Arp2/3 complex 34 kDa subunit (NCU03050), Neurospora crassa

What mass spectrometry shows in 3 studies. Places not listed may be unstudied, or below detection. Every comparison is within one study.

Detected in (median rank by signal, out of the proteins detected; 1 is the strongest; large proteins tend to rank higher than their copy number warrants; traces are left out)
  cultured cells: #680 of 3200 (2 studies, 590 to 770)
  mycelium: #850 of 3600 (1 study)
  conidia: #920 of 3600 (1 study)